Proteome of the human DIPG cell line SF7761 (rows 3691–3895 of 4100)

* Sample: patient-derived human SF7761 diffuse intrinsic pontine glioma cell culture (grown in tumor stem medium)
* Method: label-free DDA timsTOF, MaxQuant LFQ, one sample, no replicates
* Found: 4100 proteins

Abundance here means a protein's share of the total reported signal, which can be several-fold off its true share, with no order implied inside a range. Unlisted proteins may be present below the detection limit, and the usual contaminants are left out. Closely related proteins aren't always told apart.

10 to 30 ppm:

| gene | protein |
| --- | --- |
| AADAT | Kynurenine/alpha-aminoadipate aminotransferase, mitochondrial |
| AAMDC | Mth938 domain-containing protein |
| ACTR5 | Actin-related protein 5 |
| ADD3 | Gamma-adducin |
| AFAP1L2 | Actin filament-associated protein 1-like 2 |
| AKAP8L | A-kinase anchor protein 8-like |
| ALDH4A1 | Delta-1-pyrroline-5-carboxylate dehydrogenase, mitochondrial |
| ANAPC1 | Anaphase-promoting complex subunit 1 |
| ANAPC4 | Anaphase-promoting complex subunit 4 |
| ANKRD28 | Serine/threonine-protein phosphatase 6 regulatory ankyrin repeat subunit A |
| ANLN | Anillin |
| AP1S1 | AP-1 complex subunit sigma-1A |
| AP1S2 | AP-1 complex subunit sigma-2 |
| AP5B1 | AP-5 complex subunit beta-1 |
| APLP2 | Amyloid beta precursor like protein 2 |
| ARHGEF12 | Rho guanine nucleotide exchange factor 12 |
| ASAP2 | Arf-GAP with SH3 domain, ANK repeat and PH domain-containing protein 2 |
| ASPSCR1 | Tether containing UBX domain for GLUT4 |
| ATM | Serine-protein kinase ATM |
| ATP2C1 | Calcium-transporting ATPase type 2C member 1 |
| ATP6V1F | V-type proton ATPase subunit F |
| BCAR1 | Breast cancer anti-estrogen resistance protein 1 |
| BCR | Breakpoint cluster region protein |
| BOD1L1 | Biorientation of chromosomes in cell division protein 1-like 1 |
| BOLA2 | BolA-like protein 2 |
| BORCS5 | BLOC-1-related complex subunit 5 |
| BPGM | Bisphosphoglycerate mutase |
| BPTF | Nucleosome-remodeling factor subunit BPTF |
| BRMS1L | Breast cancer metastasis-suppressor 1-like protein |
| C9orf78 | Splicing factor C9orf78 |
| CANT1 | Soluble calcium-activated nucleotidase 1 |
| CBS | Cystathionine beta-synthase |
| CCDC85C | Coiled-coil domain-containing protein 85C |
| CDK13 | Cyclin-dependent kinase 13 |
| CDKAL1 | Threonylcarbamoyladenosine tRNA methylthiotransferase |
| CEMIP2 | Cell surface hyaluronidase CEMIP2 |
| CFAP36 | Cilia- and flagella-associated protein 36 |
| CHMP4A | Charged multivesicular body protein 4a |
| COG1 | Conserved oligomeric Golgi complex subunit 1 |
| COG4 | Conserved oligomeric Golgi complex subunit 4 |
| COL15A1 | Collagen alpha-1(XV) chain |
| CPEB4 | Cytoplasmic polyadenylation element-binding protein 4 |
| CSGALNACT1 | Chondroitin sulfate N-acetylgalactosaminyltransferase 1 |
| DCP1A | mRNA-decapping enzyme 1A |
| DCP1B | mRNA-decapping enzyme 1B |
| DDR2 | Discoidin domain-containing receptor 2 |
| DDX50 | ATP-dependent RNA helicase DDX50 |
| DENND5A | DENN domain-containing protein 5A |
| DHX57 | Putative ATP-dependent RNA helicase DHX57 |
| DIP2C | Disco-interacting protein 2 homolog C |
| DLG2 | Disks large homolog 2 |
| DNTTIP1 | Deoxynucleotidyltransferase terminal-interacting protein 1 |
| EEFSEC | Selenocysteine-specific elongation factor |
| EFNB1 | Ephrin-B1 |
| EIF2AK4 | eIF-2-alpha kinase GCN2 |
| ELAVL3 | ELAV-like protein 3 |
| ENO3 | Beta-enolase |
| EPB41 | Protein 4.1 |
| EPB41L3 | Band 4.1-like protein 3 |
| EXOC5 | Exocyst complex component 5 |
| EXOSC7 | Exosome complex component RRP42 |
| FAM177A1 | Protein FAM177A1 |
| FARS2 | Phenylalanine--tRNA ligase, mitochondrial |
| FBXO21 | F-box only protein 21 |
| FSD1 | Fibronectin type III and SPRY domain-containing protein 1 |
| FUNDC1 | FUN14 domain-containing protein 1 |
| FUT11 | GDP-fucose protein O-fucosyltransferase 4 |
| GALK2 | N-acetylgalactosamine kinase |
| GBA2 | Non-lysosomal glucosylceramidase |
| GCFC2 | Intron Large complex component GCFC2 |
| GLMP | Glycosylated lysosomal membrane protein |
| GNL3 | Guanine nucleotide-binding protein-like 3 |
| GOLGA3 | Golgin subfamily A member 3 |
| GOLGA5 | Golgin subfamily A member 5 |
| GOLGB1 | Golgin subfamily B member 1 |
| GPC6 | Glypican-6 |
| GPT2 | Alanine aminotransferase 2 |
| GSE1 | Genetic suppressor element 1 |
| GSK3B | Glycogen synthase kinase-3 beta |
| GSTM4 | Glutathione S-transferase Mu 4 |
| GSTT1 | Glutathione S-transferase theta-1 |
| GTF2B | Transcription initiation factor IIB |
| GTF2E2 | Transcription initiation factor IIE subunit beta |
| HDHD3 | Haloacid dehalogenase-like hydrolase domain-containing protein 3 |
| HEPACAM | Hepatic and glial cell adhesion molecule |
| HK2 | Hexokinase-2 |
| HMOX1 | Heme oxygenase 1 |
| HOOK3 | Protein Hook homolog 3 |
| IKBKG | NF-kappa-B essential modulator |
| IMPA1 | Inositol monophosphatase 1 |
| INPP4A | Inositol polyphosphate-4-phosphatase type I A |
| INTS2 | Integrator complex subunit 2 |
| IP6K1 | Inositol hexakisphosphate kinase 1 |
| ISCU | Iron-sulfur cluster assembly enzyme ISCU |
| KCMF1 | E3 ubiquitin-protein ligase KCMF1 |
| KCTD12 | BTB/POZ domain-containing protein KCTD12 |
| KIF3A | Kinesin-like protein KIF3A |
| KIFC1 | Kinesin-like protein KIFC1 |
| KLC2 | Kinesin light chain 2 |
| LARP4 | La-related protein 4 |
| LIG3 | DNA ligase 3 |
| LIMK1 | LIM domain kinase 1 |
| LRSAM1 | E3 ubiquitin-protein ligase LRSAM1 |
| LSAMP | Limbic system-associated membrane protein |
| MAP1S | Microtubule-associated protein 1S |
| MAU2 | MAU2 chromatid cohesion factor homolog |
| MCAT | Malonyl-CoA-acyl carrier protein transacylase, mitochondrial |
| METTL15 | 12S rRNA N(4)-cytidine methyltransferase METTL15 |
| MFHAS1 | Malignant fibrous histiocytoma-amplified sequence 1 |
| MIX23 | Protein MIX23 |
| MKLN1 | Muskelin |
| MRPL55 | Large ribosomal subunit protein mL55 |
| NCAPD3 | Condensin-2 complex subunit D3 |
| NCEH1 | Neutral cholesterol ester hydrolase 1 |
| NECTIN1 | Nectin-1 |
| NMD3 | 60S ribosomal export protein NMD3 |
| NUBP2 | Cytosolic Fe-S cluster assembly factor NUBP2 |
| NUDT19 | Acyl-coenzyme A diphosphatase NUDT19 |
| ORC5 | Origin recognition complex subunit 5 |
| OTUD7B | OTU domain-containing protein 7B |
| PAK4 | Serine/threonine-protein kinase PAK 4 |
| PANK2 | Pantothenate kinase 2, mitochondrial |
| PANK3 | Pantothenate kinase 3 |
| PARP14 | Protein mono-ADP-ribosyltransferase PARP14 |
| PARP9 | Protein mono-ADP-ribosyltransferase PARP9 |
| PATL1 | Protein PAT1 homolog 1 |
| PCDHGC3 | Protocadherin gamma-C3 |
| PCF11 | Pre-mRNA cleavage complex 2 protein Pcf11 |
| PDLIM1 | PDZ and LIM domain protein 1 |
| PEX3 | Peroxisomal biogenesis factor 3 |
| PHACTR4 | Phosphatase and actin regulator 4 |
| PHF21A | PHD finger protein 21A |
| PHLDB1 | Pleckstrin homology-like domain family B member 1 |
| PI4KB | Phosphatidylinositol 4-kinase beta |
| PIK3C3 | Phosphatidylinositol 3-kinase catalytic subunit type 3 |
| PNPLA6 | Patatin-like phospholipase domain-containing protein 6 |
| POLR3B | DNA-directed RNA polymerase III subunit RPC2 |
| POLR3C | DNA-directed RNA polymerase III subunit RPC3 |
| PPP1R14B | Protein phosphatase 1 regulatory subunit 14B |
| PPP4C | Serine/threonine-protein phosphatase 4 catalytic subunit |
| PRKCI | Protein kinase C iota type |
| PRKD2 | Serine/threonine-protein kinase D2 |
| PTBP2 | Polypyrimidine tract-binding protein 2 |
| RABGEF1 | Rab5 GDP/GTP exchange factor |
| RAF1 | RAF proto-oncogene serine/threonine-protein kinase |
| RARS2 | Probable arginine--tRNA ligase, mitochondrial |
| RASA1 | Ras GTPase-activating protein 1 |
| RBPJ | Recombining binding protein suppressor of hairless |
| RELCH | RAB11-binding protein RELCH |
| RETREG2 | Reticulophagy regulator 2 |
| RLBP1 | Retinaldehyde-binding protein 1 |
| RMC1 | Regulator of MON1-CCZ1 complex |
| RNF25 | E3 ubiquitin-protein ligase RNF25 |
| ROCK2 | Rho-associated protein kinase 2 |
| RPP25L | Ribonuclease P protein subunit p25-like protein |
| SAP30 | Histone deacetylase complex subunit SAP30 |
| SCRN2 | Secernin-2 |
| SEMA4C | Semaphorin-4C |
| SENP1 | Sentrin-specific protease 1 |
| SEPHS2 | Selenide, water dikinase 2 |
| SLAIN2 | SLAIN motif-containing protein 2 |
| SLC35E1 | Solute carrier family 35 member E1 |
| SMG1 | Serine/threonine-protein kinase SMG1 |
| SMG8 | Nonsense-mediated mRNA decay factor SMG8 |
| SPAG7 | Sperm-associated antigen 7 |
| SPATS2L | SPATS2-like protein |
| SRA1 | Steroid receptor RNA activator 1 |
| SUGCT | Succinyl-CoA:glutarate CoA-transferase |
| SYNGR1 | Synaptogyrin-1 |
| SYNJ1 | Synaptojanin-1 |
| SYNJ2BP | Synaptojanin-2-binding protein |
| TAB1 | TGF-beta-activated kinase 1 and MAP3K7-binding protein 1 |
| TAF6L | TAF6-like RNA polymerase II p300/CBP-associated factor-associated factor 65 kDa subunit 6L |
| TARS3 | Threonine--tRNA ligase 2, cytoplasmic |
| TASOR | Protein TASOR |
| TBC1D9B | TBC1 domain family member 9B |
| TGFB1I1 | Transforming growth factor beta-1-induced transcript 1 protein |
| THNSL1 | Threonine synthase-like 1 |
| TMA16 | Translation machinery-associated protein 16 |
| TMA7 | Translation machinery-associated protein 7 |
| TMED3 | Transmembrane emp24 domain-containing protein 3 |
| TOR2A | Torsin-2A |
| TRMT11 | tRNA (guanine(10)-N(2))-methyltransferase TRMT11 |
| TSC22D4 | TSC22 domain family protein 4 |
| TTC28 | Tetratricopeptide repeat protein 28 |
| TTI1 | TELO2-interacting protein 1 homolog |
| TXLNA | Alpha-taxilin |
| UBAP2 | Ubiquitin-associated protein 2 |
| UBE2A | Ubiquitin-conjugating enzyme E2 A |
| USP4 | Ubiquitin carboxyl-terminal hydrolase 4 |
| VARS2 | Valine--tRNA ligase, mitochondrial |
| VGLL4 | Transcription cofactor vestigial-like protein 4 |
| VPS41 | Vacuolar protein sorting-associated protein 41 homolog |
| WAC | WW domain-containing adapter protein with coiled-coil |
| WASH3P/WASH2P/WASH6P/… | Putative WAS protein family homolog 3 |
| WDFY3 | WD repeat and FYVE domain-containing protein 3 |
| WDR48 | WD repeat-containing protein 48 |
| WDR6 | tRNA (34-2'-O)-methyltransferase regulator WDR6 |
| WDR91 | WD repeat-containing protein 91 |
| YIPF3 | Protein YIPF3 |
| YJU2 | Splicing factor YJU2 |
| ZC3H13 | Zinc finger CCCH domain-containing protein 13 |
| ZFYVE1 | Zinc finger FYVE domain-containing protein 1 |
| ZNF358 | Zinc finger protein 358 |
| ZNF384 | Zinc finger protein 384 |